== Arabidopsis thaliana RD19C (Probable cysteine protease RD19C) [Q9SUL1] ==

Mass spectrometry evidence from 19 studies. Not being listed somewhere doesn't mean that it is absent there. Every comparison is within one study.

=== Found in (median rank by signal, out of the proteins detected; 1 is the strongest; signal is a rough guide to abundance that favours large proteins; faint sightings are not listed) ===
leaf epidermis  no. 1700 of 3700 (1 study)
seedling  no. 3000 of 5400 (5 studies, 1700 to 3400)
whole plant  no. 4000 of 7500 (2 studies, 2100 to 6000)
root  no. 4000 of 6600 (5 studies, 1200 to 5300)
seed  no. 5200 of 7800 (1 study)

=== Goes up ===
rosette leaves of hydroponically grown Arabidopsis thaliana Col-0 plants | iron deficiency vs control | 2.5-fold (n=4)
rosette leaves of hydroponically grown Arabidopsis thaliana Col-0 plants | simultaneous copper and iron deficiency vs control | 3-fold (n=4)
leaves of 28-day-old Arabidopsis thaliana plants | pNHP1 line vs wild type | 2.2-fold (n=3)
leaves of 28-day-old Arabidopsis thaliana plants | pNHP2 line vs wild type | 2.4-fold (n=3)
rosette leaves of 7-week-old Arabidopsis thaliana Col-0 plants grown in short days | gnat7 knockout vs wild type | 1.5-fold (n=4)
whole seedlings of Arabidopsis thaliana Col-0 grown 3 days in the dark | 24 h white light vs 0 h (etiolated) | 2.1-fold (n=3)
whole Arabidopsis thaliana plants | var1-1 mutant vs wild type, at 22 °C | 3.5-fold (n=3)
whole Arabidopsis thaliana plants | var1-1 mutant vs wild type, under cold stress at 12 °C | 3.6-fold (n=3)
Arabidopsis thaliana cell suspension cultures | light-grown vs dark-grown | quantified only in light (n=4)
Arabidopsis thaliana plants | nitrogen starvation vs control with nitrogen, in atg5 knockout | quantified only in atg5 N starvation (n=4)
Arabidopsis thaliana plants | nitrogen starvation vs control with nitrogen, in atg7 knockout | quantified only in atg7 N starvation (n=4)
Arabidopsis thaliana plants | nitrogen starvation vs control with nitrogen, in atg8 nine-gene mutant | 7.2-fold (n=4)

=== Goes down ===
roots of 11-day-old Arabidopsis thaliana seedlings | 10 mM KNO3 vs 1 mM KNO3, in anac mutant | 1.9-fold (n=3)